# ADP-ribosylation factor 1 (ARF1), Saccharomyces cerevisiae

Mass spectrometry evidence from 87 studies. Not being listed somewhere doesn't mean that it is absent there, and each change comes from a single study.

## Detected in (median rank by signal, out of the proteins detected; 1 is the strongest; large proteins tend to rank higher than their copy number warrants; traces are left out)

cultured cells  rank 290 of 2700 (78 studies, middle half 220 to 460)
meiotic cells  rank 350 of 2600 (1 study)
colonies  rank 350 of 2500 (1 study)

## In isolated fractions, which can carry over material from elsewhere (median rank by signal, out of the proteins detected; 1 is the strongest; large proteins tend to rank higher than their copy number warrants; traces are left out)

cultured cells, cytosol  rank 220 of 2600 (1 study)
cultured cells, soluble fraction  rank 240 of 2700 (3 studies, 200 to 360)
cultured cells, nucleus  rank 290 of 3300 (1 study)
cultured cells, insoluble fraction  rank 310 of 3000 (2 studies, 300 to 320)
cultured cells, mitochondria  rank 370 of 3300 (2 studies, 300 to 450)
cultured cells, 12,000 g pellet  rank 400 of 3600 (1 study)
cultured cells, 24,000 g pellet  rank 420 of 3400 (1 study)
cultured cells, 6,000 g pellet  rank 460 of 4000 (1 study)
cultured cells, vacuolar membrane  rank 390 of 2600 (1 study)
cultured cells, pellet fraction (high molecular weight complexes)  rank 240 of 830 (1 study)
cultured cells, chromatin  rank 620 of 4300 (2 studies, 500 to 750)
cultured cells, 1,000 g pellet  rank 690 of 3900 (1 study)
cultured cells, 3,000 g pellet  rank 790 of 3900 (1 study)
cultured cells, 78,000 g pellet  rank 780 of 2800 (1 study)

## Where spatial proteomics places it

golgi apparatus  yeast cells
Golgi apparatus  yeast cells

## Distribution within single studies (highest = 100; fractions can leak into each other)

fractions of cultured cells: cytosol 100, 6,000 g pellet 38, 12,000 g pellet 37, 24,000 g pellet 34, down to 78,000 g pellet 11

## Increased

Saccharomyces cerevisiae chemostat cultures at dilution rate 0.2 per hour; nitrogen limitation (C/N 30) vs carbon limitation: 2.2× (n=2)
Saccharomyces cerevisiae chemostat cultures at dilution rate 0.2 per hour; nitrogen limitation (C/N 50) vs carbon limitation: 3.2× (n=2)
Saccharomyces cerevisiae chemostat cultures at dilution rate 0.2 per hour; nitrogen limitation (C/N 115) vs carbon limitation: 3× (n=2)
Saccharomyces cerevisiae bioethanol strain Ethanol Red grown in anaerobic glucose-limited chemostats; 12 °C vs 30 °C: 5.8× (n=3)
Saccharomyces cerevisiae cells grown on synthetic minimal glucose medium for 24 h; PMR1 deletion vs wild type: 1.4× (n=3)

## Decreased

Saccharomyces cerevisiae BY4741 yeast cells; spe1 deletion vs wild type, both under 6 h nitrogen starvation: 1.6× (n=4)
Saccharomyces cerevisiae BY4741 cells grown in YPD; 41°C for 4 h vs 25°C, in wild-type: 1.7× (n=3)
Saccharomyces cerevisiae cells; ethanol vs glucose as carbon source, wild type: 2.3× (n=4)

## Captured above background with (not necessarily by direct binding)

anti-GFP pull-downs from phosphate-starved Saccharomyces cerevisiae cells; GFP-Atg11 pull-down vs GFP alone: 2.5× (n=4)

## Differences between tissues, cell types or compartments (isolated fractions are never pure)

high-speed sedimentation fractions of cross-linked lysate of Saccharomyces cerevisiae cells expressing Myc-tagged Tpk3; pellet vs supernatant fraction, unstressed: 1.6× lower (n=3)

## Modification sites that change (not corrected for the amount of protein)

S147 phosphorylation (P11076): Saccharomyces cerevisiae cells grown in SD medium; 8 days of starvation vs exponential growth, both untreated: 3.5× lower (n=3)